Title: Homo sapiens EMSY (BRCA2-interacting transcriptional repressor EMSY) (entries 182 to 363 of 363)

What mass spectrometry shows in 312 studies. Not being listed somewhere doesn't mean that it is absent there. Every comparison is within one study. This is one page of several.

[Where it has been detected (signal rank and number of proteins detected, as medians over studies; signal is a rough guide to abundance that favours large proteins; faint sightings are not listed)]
  prostate cancer organoids — #4600 of 7100 (1 study)
  lymphoma cell lines — #5200 of 9100 (1 study)
  A549-ACE2 cells (Homo sapiens with Severe acute respiratory syndrome coronavirus 2) — #4400 of 6300 (1 study)
  A549-ACE2 cells — #4400 of 6300 (1 study)
  U-87 MG cells — #4700 of 7400 (1 study)
  induced neurons — #4800 of 7600 (3 studies, 1900 to 4900)
  KBM-7 cells — #4800 of 7500 (1 study)
  SW620 cells — #4600 of 6800 (1 study)
  MCF10A cells — #5100 of 8400 (2 studies, 4600 to 5600)
  OPM-2 cells — #5000 of 8100 (1 study)
  THP-1 macrophages — #4700 of 7100 (1 study)
  exocrine pancreas — #4600 of 6700 (1 study)
  HUVEC — #4900 of 7700 (2 studies, 4100 to 5800)
  NCI-H1568 cells — #4800 of 7200 (1 study)
  KM12SM cells — #4600 of 6700 (1 study)
  Ramos cells — #4600 of 6600 (1 study)
  THP-1 macrophages (Homo sapiens with Vaccinia virus) — #4800 of 7200 (1 study)
  SW1463 cells — #5300 of 8600 (1 study)
  Ishikawa cells — #4700 of 6800 (1 study)
  Huh7 cells — #5700 of 9800 (3 studies, 4300 to 6700)
  SW480 cells — #5300 of 8500 (3 studies, 4600 to 6400)
  MFM223 and MDA-MB-231 cells — #4800 of 6900 (1 study)
  HAP1 cells — #4900 of 7200 (5 studies, 2600 to 6300)
  SK-MEL-28 cells — #6000 of 11000 (1 study)
  urothelial cells (Homo sapiens with BK polyomavirus) — #5100 of 7500 (1 study)
  HMy2.C1R cells — #5200 of 7700 (1 study)
  urothelial cells — #5100 of 7500 (1 study)
  Calu-3 cells — #5100 of 7400 (1 study)
  renal proximal tubular epithelial cells — #5200 of 7500 (1 study)
  renal proximal tubular epithelial cells (Homo sapiens with BK polyomavirus) — #5200 of 7500 (1 study)
  cultured cancer cells — #5600 of 8300 (1 study)
  NCI-H1975 cells — #5500 of 7900 (1 study)
  colorectal tumor — #6200 of 10000 (1 study)
  endothelial colony forming cells — #5800 of 8300 (1 study)

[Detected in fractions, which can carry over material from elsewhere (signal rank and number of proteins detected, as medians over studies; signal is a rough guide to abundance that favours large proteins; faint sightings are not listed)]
  Huh7 cells, nucleus — #1000 of 4200 (1 study)

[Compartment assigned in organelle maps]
  nucleus — NCI-H1568 cells, NCI-H1975 cells, NCI-H2009 cells, NCI-H727 cells, U2OS cells, HEK293 cells

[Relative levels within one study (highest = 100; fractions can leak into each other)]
  bone cancer cell lines 100, prostate cancer cell lines 84, endometrium cancer cell lines 82, esophagus cancer cell lines 75, down to biliary tract cancer cell lines 33
  MCF7 cells 100, T47D cells 86, SUM149PT cells 71, BT-20 cells 66, down to HCC1419 cells 49
  MDA-MB-453 cells 100, HCC1599 cells 70, HCC2157 cells 64, MDA-MB-231 cells 56, down to BT-549 cells 49
  MM6 cells 100, SD-1 cells 99, Mono-Mac-6 cells 93, UT-7 cells 86, down to PLB-985 cells 44
  induced pluripotent stem cells 100, HUVEC 32, iPSC-derived endothelial cells 31
  fractions of neural stem cells: nucleus 100, whole 26, cytosol 21

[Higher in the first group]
  early-stage non-small cell lung cancer tumours; large cell neuroendocrine carcinoma vs adenocarcinoma: 1.4× (n=10)
  human MDA-MB-231 triple-negative breast cancer cells; radioresistant vs parental (radiosensitive): 1.7× (n=3)
  human OCI-Ly18 diffuse large B cell lymphoma cells; EZH2 inhibitor vs DMSO: 1.6× (n=4)

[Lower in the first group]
  human 22Rv1 prostate cancer cells; PeS-9 (4 µM, 48 h) vs DMSO vehicle: 2× (n=3)
  primary B cells isolated from human peripheral blood and cultured; EBV infection (2 days) vs uninfected: 1.5× (n=3)
  primary B cells isolated from human peripheral blood and cultured; EBV infection (4 days) vs uninfected: 1.8× (n=3)
  primary B cells isolated from human peripheral blood and cultured; EBV infection (7 days) vs uninfected: 2× (n=3)
  primary B cells isolated from human peripheral blood and cultured; EBV infection (14 days) vs uninfected: 1.9× (n=3)
  primary B cells isolated from human peripheral blood and cultured; EBV infection (28 days) vs uninfected: 1.8× (n=3)
  purified blood neutrophil granulocytes from humans; chronic granulomatous disease vs healthy: 5.7× (n=5)
  10-week cortical organoids differentiated from human induced pluripotent stem cells vs human induced pluripotent stem cells (UCLiOO017-A-1 line); cortical organoids (IDMA medium) vs undifferentiated iPSCs: 1.7× (n=3)
  10-week cortical organoids differentiated from human induced pluripotent stem cells vs human induced pluripotent stem cells (UCLiOO017-A-1 line); cortical organoids (BrainPhys medium) vs undifferentiated iPSCs: 3.4× (n=3)
  human DU145 prostate cancer cells; menadione vs untreated: 1.7× (n=4)
  human HEK293 cells; BI03058451 (1 µM, 24 h) vs DMSO: 2.9× (n=3)
  human HEK293 cells; BI01590068 (1 µM, 24 h) vs DMSO: 1.5× (n=3)
  human HEK293 cells; CC-885 (1 µM, 24 h) vs DMSO: 2.6× (n=3)
  human HEK293 wild-type cells; hypoxia (1% O2, 1 week) vs normoxia (21% O2): 1.5× (n=3)
  human HEK293T cells; MG132 vs DMSO in cysteine-free medium: 1.9× (n=4)
  human HL-60 acute myeloid leukemia cells; venetoclax-azacitidine resistant subline vs parental: 2.6× (n=4)
  NP-40-insoluble fraction of human IMR90 lung fibroblasts; replicative senescent vs proliferative: 1.7× (n=4)
  NP-40-insoluble fraction of human IMR90 lung fibroblasts; replicative senescent vs proliferative, both ATP-supplemented: 1.5× (n=4)
  NP-40-soluble fraction of human IMR90 lung fibroblasts; replicative senescent vs proliferative, both ATP-supplemented: 5.7× (n=4)
  proliferative early-passage human IMR90 lung fibroblasts; Inflachromene (5 days) vs untreated: 1.7× (n=3)
  H9 human embryonic stem cells differentiating into induced neurons by NGN2 induction; day 1 vs day 0 of neuronal differentiation: 1.5× (n=2)
  H9 human embryonic stem cells differentiating into induced neurons by NGN2 induction; day 2 vs day 0 of neuronal differentiation: 1.5× (n=2)
  H9 human embryonic stem cells differentiating into induced neurons by NGN2 induction; day 4 vs day 0 of neuronal differentiation: 1.4× (n=2)
  H9 human embryonic stem cells differentiating into induced neurons by NGN2 induction; day 6 vs day 0 of neuronal differentiation: 1.3× (n=2); this study has 3 more such comparisons
  human iPSC-derived endothelial cells vs human induced pluripotent stem cells; iPSC-derived endothelial cells (day 21) vs undifferentiated iPSCs: 3.1× (n=3)
  human KOLF2.1J iPSCs differentiated into neurons in culture; day 28 of neuronal differentiation vs undifferentiated iPSCs: 1.9× (n=5)
  human Ff-I01 iPSCs differentiated into hepatocyte-like cells in 2D culture; day 13 of differentiation vs day 0 iPSCs: 1.4× (n=3)
  human Ff-I01 iPSCs differentiated into hepatocyte-like cells in 2D culture; day 21 of differentiation vs day 0 iPSCs: 2.3× (n=3)
  human LNCaP cells grown in charcoal-stripped serum medium; 10 nM R1881 vs ethanol vehicle: 1.5× (n=3)
  human MDA-MB-231 breast cancer cells; palbociclib (7 days) vs DMSO, in serum-containing medium: 1.3× (n=2)
  human MDA-MB-231 breast cancer cells; palbociclib (7 days) vs DMSO, serum-free medium for the last 24 h: 1.4× (n=3)
  human MOLM-14 acute myeloid leukemia cells; 100 nM crenolanib vs DMSO control: 1.4× (n=3)
  human MOLM-14 acute myeloid leukemia cells; crenolanib plus HPI-1 combination vs DMSO control: 1.3× (n=3)
  human ReNcell neural stem cells differentiated into neurons; day 18 vs day 0 of neuronal induction, 2D culture: 1.4× (n=2)
  human SH-SY5Y neuroblastoma cells; differentiation for 10 days vs undifferentiated, wild type: 1.7× (n=3)
  tissue-engineered human veins; reconditioning with whole blood vs decellularized: 2.2× (n=15)
  human WI-38 fibroblast cells; aging vs control: 2.6×

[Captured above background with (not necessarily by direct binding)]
  streptavidin pull-downs of biotinylated proteins from human A549 cells expressing BRD9-TurboID vs streptavidin pull-downs of biotinylated proteins from human A549 cells expressing mCherry-TurboID; BRD9-TurboID vs mCherry-TurboID control: 12× (n=3)
  streptavidin pull-downs of biotinylated proteins from human AD-293 cells transiently expressing BirA* fusions, grown with biotin; BirA*-TLK2 pull-down vs BirA* alone: quantified only in TLK2 bait (n=9)
  streptavidin pull-downs of biotinylated proteins from human AD-293 cells transiently expressing BirA* fusions, grown with biotin; BirA*-TLK1 pull-down vs BirA* alone: quantified only in TLK1 bait (n=3)
  engineered vascular tissues (fibrin-based 3D hydrogels) from primary human aortic smooth muscle cells, deglycosylated; guanidine-extracted ECM-enriched fraction vs tissue lysis buffer soluble fraction: 9.6× (n=7)
  anti-RING1B pull-downs from human fibroblasts vs anti-IgG pull-downs from human fibroblasts; RING1B pull-down vs IgG control, quiescent cells: quantified only in Quiescent RING1B (n=3)
  BioID streptavidin pull-downs of BirA*-GR from human Flp-In T-REx 293 cells vs streptavidin pull-downs of BirA* control from human Flp-In T-REx 293 cells; BirA*-GR pull-down vs BirA* alone, both with dexamethasone: 11× (n=2)
  streptavidin pull-downs of BioID-labelled proteins from human Flp-In T-REx 293 cells; PIH1D1 BioID vs EGFP BioID, with FBS: 3.4× (n=3)
  streptavidin pull-downs of BioID-labelled proteins from human Flp-In T-REx 293 cells; PIH1D1 BioID vs EGFP BioID, starvation: 4.5× (n=3)
  streptavidin BioID pull-downs from human HEK293 T-REx Flp-In cells; METTL3-BirA* (C-terminal) pull-down vs BirA* alone: 2.7× (n=4)
  streptavidin BioID pull-downs from human HEK293 T-REx Flp-In cells; METTL3-BirA* (C-terminal) pull-down vs NLS-BirA*: 3× (n=4)
  BioID proximity-labeling pull-downs from human Flp-In T-REx 293 cells; BirA-ADAR1 p110 EAA mutant vs BirA-GFP, untreated: quantified only in p110 EAA untreated (n=3)
  BioID proximity-labeling pull-downs from human Flp-In T-REx 293 cells; BirA-ADAR1 p110 EAA mutant vs BirA-GFP, both interferon alpha 2a treated: quantified only in p110 EAA IFN (n=3)
  chromatin immunoprecipitates from doxycycline-induced human H9-TCF7L1 embryonic stem cells; anti-FLAG (FLAG-TCF7L1) pull-down vs IgG control: quantified only in FLAG-TCF7L1 (n=3)
  streptavidin pull-downs of biotinylated proteins from human HAP1 cells; TurboID-PARP7 pull-down vs parental cells without TurboID: 12× (n=3)
  anti-FLAG pull-downs from human HAP1 cells; HDAC1-FLAG pull-down vs control pull-down: 14× (n=3)
  anti-IGF2BP3 or control IgG immunoprecipitates from human HCT116 cells; anti-IGF2BP3 pull-down vs control IgG, DMSO vehicle: quantified only in IGF2BP3 DMSO (n=3)
  anti-IGF2BP3 or control IgG immunoprecipitates from human HCT116 cells; anti-IGF2BP3 pull-down with RNase wash vs control IgG, DMSO vehicle: quantified only in IGF2BP3 DMSO RNase (n=3)
  streptavidin pull-downs of biotinylated proteins from human HEK293 Flp-In T-REx cells; BioID2-RPA3 pull-down vs parental cells without bait, untreated: quantified only in RPA3 untreated (n=3)
  streptavidin pull-downs from human HEK293 cells; BirA*Flag-tLT330 pull-down vs BirA*Flag alone: 4.6× (n=3)
  streptavidin pull-downs from human HEK293 cells; tLT330-BirA*Flag pull-down vs BirA*Flag alone: 5.3× (n=3)
  anti-FLAG pull-downs from human Flp-In T-REx HEK-293 cells expressing BirA-FLAG-GATAD1; wild-type GATAD1 pull-down vs non-induced control: 2.8× (n=3)
  anti-FLAG pull-downs from human Flp-In T-REx HEK-293 cells expressing BirA-FLAG-GATAD1; GATAD1 S102P pull-down vs non-induced control: 3.1× (n=3)
  anti-FLAG pull-downs from human Flp-In T-REx HEK-293 cells expressing BirA-FLAG-GATAD1; GATAD1 S102A pull-down vs non-induced control: 2.9× (n=3)
  anti-HA pull-downs from human HEK293 cells; CPOX-HA pull-down vs mock: quantified only in CPOX-HA (n=4)
  GlcNAz click-chemistry pull-downs from human HEK293T cells; GlcNAz labeling vs no GlcNAz: 4.3× (n=3)
  streptavidin pull-downs from human HEK293T cells transiently expressing BirA* fusion proteins; HDAC1-BirA* pull-down vs BirA*-NLS: 2.7× (n=3)
  anti-GFP chromatin pull-downs from human HEK293T cells with doxycycline-induced GFP-tagged protein; ZBTB11-GFP pull-down vs GFP alone: quantified only in ZBTB11-GFP (n=2)
  streptavidin pull-downs of biotinylated proteins from human HEK293T cells expressing BioID-Myc constructs; BioID-Myc-EYA4 pull-down vs BioID-Myc alone: 3.7× (n=4)
  BioID streptavidin pull-downs from human HEK293T cells; TRMT112-BirA* pull-down vs BirA* alone: 8.6× (n=5)
  BioID streptavidin pull-downs from human HEK293T cells; TRMT112-BirA* pull-down vs eGFP-BirA*: 6.5× (n=5)
  streptavidin pull-downs of biotinylated proteins from human HEK293T cells expressing miniTurbo fusions; MAFG miniTurbo pull-down (DMSO) vs NLS-miniTurbo control: 13× (n=2)
  streptavidin pull-downs of biotinylated proteins from human HEK293T cells expressing miniTurbo fusions; ZNF746 miniTurbo pull-down (DMSO) vs NLS-miniTurbo control: quantified only in ZNF746 DMSO (n=3)
  anti-TBX5 pull-downs from nuclear extracts of human iPSC-derived cardiac progenitors; anti-TBX5 pull-down vs control: quantified only in TBX5 (n=3)
  co-immunoprecipitations from nuclear fractions of human LNCaP-AR cells; anti-BAF155 pull-down vs rabbit IgG control: quantified only in BAF155 LNCaP-AR (n=2)
  streptavidin pull-downs of biotinylated proteins from human MCF7 cells; myc-BioID2-MAF short isoform pull-down vs myc-BioID2 alone: 17× (n=2)
  RIME pull-downs from human MCF7 cells; anti-ER pull-down vs rabbit IgG, both DMSO-treated: quantified only in ER DMSO (n=4)
  RIME pull-downs from human MCF7 cells; anti-ER pull-down vs rabbit IgG, both Nutlin-treated: quantified only in ER Nutlin (n=4)
  streptavidin pull-downs of biotinylated proteins from human MRC-5/hTERT lung fibroblasts expressing TurboID fusions; IRF9-TurboID vs TurboID-GFP, both with IFN-α2 for 20 min: quantified only in IRF9 20 min (n=3)
  anti-EVI1 immunoprecipitates from nuclear lysates of human MUTZ3 cells vs IgG control immunoprecipitates from nuclear lysates of human MUTZ3 cells; EVI1 IP vs IgG IP, in 4x PLASS control cells: quantified only in EVI1 IP PLASS (n=3)
  anti-EVI1 immunoprecipitates from nuclear lysates of human MUTZ3 cells vs IgG control immunoprecipitates from nuclear lysates of human MUTZ3 cells; EVI1 IP vs IgG IP, in 4x PLDLS cells: quantified only in EVI1 IP PLDLS (n=3)
  neutravidin pull-downs of biotinylated proteins from human NB4 cells expressing BirA ligase; C/EBPα p42-BirA vs BirA alone: 3.6× (n=8)
  neutravidin pull-downs of biotinylated proteins from human NB4 cells expressing BirA ligase; C/EBPα p30-BirA vs BirA alone: 2.6× (n=4)
  co-immunoprecipitations from nuclear fractions of human NCI-H660 cells; anti-BAF155 pull-down vs rabbit IgG control: quantified only in BAF155 H660 (n=3)
  streptavidin pull-downs of biotinylated proteins from human RKO cells expressing TurboID-TRIM52 vs streptavidin pull-downs of biotinylated proteins from human RKO cells expressing TurboID-EGFP; TurboID-TRIM52 pull-down vs TurboID-EGFP pull-down, both untreated: 16× (n=3)
  streptavidin pull-downs of biotinylated proteins from human RKO cells expressing TurboID-TRIM52 vs streptavidin pull-downs of biotinylated proteins from human RKO cells expressing TurboID-EGFP; TurboID-TRIM52 pull-down vs TurboID-EGFP pull-down, both with epoxomicin: 10× (n=3)
  streptavidin pull-downs from human U2OS cell lines stably expressing TurboID constructs; TurboID-PML wild type vs TurboID alone, both with arsenic trioxide: 31× (n=3)
  streptavidin pull-downs from human U2OS cells expressing myc-BirA* constructs; myc-BirA*-TLE1 proximity labelling vs myc-BirA* alone: 8.4× (n=2)
  streptavidin pull-downs from human U2OS cells expressing myc-BirA* constructs; myc-BirA*-TLE3 proximity labelling vs myc-BirA* alone: 7.4× (n=2)
  RIME chromatin pull-downs from human VCaP cells; SUMO2/3 pull-down vs IgG control pull-down, vehicle-treated: quantified only in SUMO DMSO vehicle (n=3)

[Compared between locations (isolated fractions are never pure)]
  Homo sapiens CD4+ T cells; nucleus vs cytosol, resting cells: 6.6× higher (n=3)
  Homo sapiens HEK293F cells; nuclear fraction vs cytoplasmic fraction: quantified only in nucleus input (n=4)
  Homo sapiens; HUVECs vs iPSCs: 3.1× lower (n=3)
  extracellular vesicles from conditioned medium of human Jurkat cells; 100,000 g pellet vs 10,000 g pellet: 4.3× higher (n=3)
  sorted cells of the IDH1-mutant astrocytoma-derived line LGG275 after growth factor withdrawal; CD44-negative GLAST-negative oligodendrocyte-like cells vs CD44-positive GLAST-positive astrocyte-like cells: 1.8× higher (n=3)
  human neural stem cells; nucleus vs whole cell input: 3.9× higher (n=4)
  human neural stem cells; nucleus vs cytosol: 4.7× higher (n=4)

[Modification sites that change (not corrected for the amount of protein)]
  S1130 phosphorylation (Q7Z589): human BL-2 Burkitt lymphoma cells; 30 min anti-IgM stimulation vs unstimulated, both with DMSO solvent: 1.9× higher (n=2)
  S1130 phosphorylation (Q7Z589): human BT-474 cells; 10% serum (10 min) vs untreated: 1.6× higher (n=4)
  S1130 phosphorylation (Q7Z589): human cardiac myocytes (HCM) in culture; 10% serum (10 min) vs untreated: 4.5× higher (n=4)
  S1130 phosphorylation (Q7Z589): human DLD-1 cells; 10% serum (10 min) vs untreated: 2.3× higher (n=4)
  S1130 phosphorylation (Q7Z589): human retinal pigment epithelial cells; USP7 inhibitor (2 h) vs untreated: 1.9× higher (n=3)
  S1130 phosphorylation (Q7Z589): human retinal pigment epithelial cells; USP7 inhibitor (4 h) vs untreated: 2.1× higher (n=2)
  S1130 phosphorylation (Q7Z589): human retinal pigment epithelial cells; okadaic acid vs untreated: 1.6× higher (n=3)
  S1130 phosphorylation (Q7Z589): human RPE-1 retinal pigment epithelial cells; DYRK1A(WT)-SFB overexpression vs parental: 1.4× higher (n=4)
  S1130 phosphorylation (Q7Z589): human RPE-1 retinal pigment epithelial cells; kinase-dead DYRK1A(K188R)-SFB vs wild-type DYRK1A-SFB overexpression: 1.3× lower (n=4)
  S1130 phosphorylation (Q7Z589): human skin-derived mast cells cultured from skin; SCF (30 min) vs untreated: quantified only in SCF 30 min (n=3)
  S1130 phosphorylation (Q7Z589): human skin-derived mast cells cultured from foreskin tissue; SCF (30 min) vs untreated: quantified only in SCF 30 min (n=3)
  S1136 phosphorylation (Q7Z589): human RPE1 epithelial cells; DYRK1B-SFB overexpression (doxycycline, 36 h) vs DYRK1B control line: 1.4× higher (n=2)
  S1213 phosphorylation (Q7Z589): human pancreatic ductal adenocarcinoma cells; copanlisib plus subasumstat (24 h) vs vehicle control (24 h): 1.8× higher (n=3)
  S168 phosphorylation (Q7Z589): human cardiac myocytes (HCM) in culture; 10% serum (10 min) vs untreated: 1.6× lower (n=4)
  S168 phosphorylation (Q7Z589): human RPE-1 retinal pigment epithelial cells; DYRK1A(WT)-SFB overexpression vs parental: 1.6× higher (n=4)
  S168 phosphorylation (Q7Z589): human RPE-1 retinal pigment epithelial cells; kinase-dead DYRK1A(K188R)-SFB vs wild-type DYRK1A-SFB overexpression: 2.1× lower (n=4)
  S173 phosphorylation (Q7Z589): human NCI-H358 lung cancer cells; MRTX1257 (24 h) vs DMSO: 1.5× higher (n=4)
  S173 phosphorylation (Q7Z589): human OVCAR5 ovarian cancer cells; cisplatin for 24 h vs untreated, V5-CT45 cells: 2.3× higher (n=4)
  S173 phosphorylation (Q7Z589): human pluripotent stem cells differentiating into cerebral organoids; 4 days vs 0 min of differentiation: 1.4× higher (n=4)
  S173 phosphorylation (Q7Z589): human pluripotent stem cells differentiating into cerebral organoids; 8 days vs 0 min of differentiation: 1.4× higher (n=4)
  S195 phosphorylation (Q7Z589): human liver cancer cells; PIM3 overexpression vs control: 1.9× lower (n=3)
  S209 phosphorylation (Q7Z589): human 5637 bladder cancer cells; hypoxia and glucose deprivation vs normoxia and glucose-replete: 3× lower (n=3)
  S209 phosphorylation (Q7Z589): human 59M ovarian cancer cells; CT45 siRNA vs control siRNA, untreated: 1.6× lower (n=4)
  S209 phosphorylation (Q7Z589): human HaCaT cells; 10% serum (10 min) vs untreated: 2.1× higher (n=4)
  S209 phosphorylation (Q7Z589): human HMEC-1 microvascular endothelial cells; calcium ionophore-derived EVs (30 min) vs PBS: 1.7× higher (n=3)
  S209 phosphorylation (Q7Z589): human RMS559 rhabdomyosarcoma cells (FGFR4 V550L); LY2874455 (100 nM) vs FGF1 (100 ng/ml): 1.9× lower (n=3)
  S209 phosphorylation (Q7Z589): differentiated human SGBS adipocytes at day 12; 2 µM rosiglitazone vs solvent control: 2.2× lower (n=4)
  S209 phosphorylation (Q7Z589): human SH-SY5Y neuroblastoma cells, serum-starved for 4 h; insulin (10 nM, 15 min) vs unstimulated: 2.1× higher (n=5)
  S209 phosphorylation (Q7Z589): human SH-SY5Y neuroblastoma cells, serum-starved for 4 h; IGF-1 (10 nM, 15 min) vs unstimulated: 2.2× higher (n=6)
  S209 phosphorylation (Q7Z589): human SH-SY5Y neuroblastoma cells, serum-starved for 4 h; 1Ins analog (10 nM, 15 min) vs unstimulated: 2× higher (n=6)
  S209 phosphorylation (Q7Z589): human SW-480 colorectal adenocarcinoma cells; LB-100 (4 µM, 12 h) vs untreated: 1.8× lower (n=4)
  S209 phosphorylation (Q7Z589): human T24 bladder cancer cells; hypoxia and glucose deprivation vs normoxia and glucose-replete: 7.7× lower (n=3)
  S238 phosphorylation (Q7Z589): human pancreatic ductal adenocarcinoma cells; copanlisib (24 h) vs vehicle control (24 h): 1.6× lower (n=3)
  S238 phosphorylation (Q7Z589): human RPE-1 retinal pigment epithelial cells; DYRK1A(WT)-SFB overexpression vs parental: 2.3× lower (n=4)
  S238 phosphorylation (Q7Z589): human RPE-1 retinal pigment epithelial cells; kinase-dead DYRK1A(K188R)-SFB vs wild-type DYRK1A-SFB overexpression: 2.2× higher (n=4)
  S407 phosphorylation (Q7Z589): human PANC-1 pancreatic carcinoma cells; vvDD-IL2 vaccinia virus infection vs mock: 2.4× lower (n=4)
  S818 phosphorylation (Q7Z589): human BT-474 cells; 10% serum (10 min) vs untreated: 2.2× lower (n=4)
  S818 phosphorylation (Q7Z589): human HaCaT cells; 10% serum (10 min) vs untreated: 43× lower (n=4)
  S818 phosphorylation (Q7Z589): human ML-1 cells; 10% serum (10 min) vs untreated: 4.5× lower (n=4)
  S823 phosphorylation (Q7Z589): human HaCaT cells; 10% serum (10 min) vs untreated: 2.8× lower (n=4)
  S893 phosphorylation (Q7Z589): human DLD-1 cells; 10% serum (10 min) vs untreated: 11× higher (n=4)
  T207 phosphorylation (Q7Z589): human OVCAR5 ovarian cancer cells; cisplatin for 24 h vs untreated, V5-CT45 cells: 1.9× higher (n=4)
  T799 phosphorylation (Q7Z589): human BT-474 cells; 10% serum (10 min) vs untreated: 8.8× lower (n=4)
  T799 phosphorylation (Q7Z589): human DLD-1 cells; 10% serum (10 min) vs untreated: 7.9× higher (n=4)